## Pdzk1ip1, PDZK1-interacting protein 1, Rattus norvegicus

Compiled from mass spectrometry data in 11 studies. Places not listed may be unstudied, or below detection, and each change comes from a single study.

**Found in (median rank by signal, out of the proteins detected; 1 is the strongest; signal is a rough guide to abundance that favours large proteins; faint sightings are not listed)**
• kidney tubules	#210 of 5900 (1 study)
• urine	#140 of 1900 (1 study)
• kidney	#240 of 4000 (6 studies, 160 to 740)
• glomerulus	#520 of 6200 (1 study)
• INS-1 832/13 cells	#1300 of 3200 (1 study)
• INS-1 cells	#2800 of 5000 (1 study)
• INS-1E cells	#6800 of 10000 (1 study)

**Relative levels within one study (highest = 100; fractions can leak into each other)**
• kidney 100
• kidney 100, lung 2, testis 1

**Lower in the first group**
• thapsigargin 200 nM (4 h) vs untreated — rat INS-1E insulinoma cells — 1.9× (n=2)
• thapsigargin 200 nM (16 h) vs untreated — rat INS-1E insulinoma cells — 3.5× (n=2)
• thapsigargin 200 nM (24 h) vs untreated — rat INS-1E insulinoma cells — 3.6× (n=2)

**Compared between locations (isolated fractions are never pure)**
• kidney vs lung — Rattus norvegicus — 170× higher (n=8, technical repeats)
• kidney vs liver — Rattus norvegicus — quantified only in kidney (n=3)
• tubules vs glomeruli, after ex vivo perifusion — Rattus norvegicus — 3.9× higher (n=3)
• lung vs kidney — Rattus norvegicus — 37× lower (n=4)
• testis vs kidney — Rattus norvegicus — 88× lower (n=4)